## Oryza sativa Os03g0296400 – Os03g0296400 protein

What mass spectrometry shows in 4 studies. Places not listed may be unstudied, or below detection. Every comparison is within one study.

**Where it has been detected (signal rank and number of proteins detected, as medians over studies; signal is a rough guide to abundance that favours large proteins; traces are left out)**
• cultured cells  #400 of 1900 (1 study)
• seed  #730 of 6000 (1 study)
• leaf  #1100 of 7700 (2 studies, 770 to 1400)

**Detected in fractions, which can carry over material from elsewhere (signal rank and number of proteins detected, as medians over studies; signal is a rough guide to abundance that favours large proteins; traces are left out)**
• mature grain, starch granules  #240 of 1200 (1 study)

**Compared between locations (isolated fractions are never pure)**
• seed vs leaf [Oryza sativa]: 2.7× higher (n=3)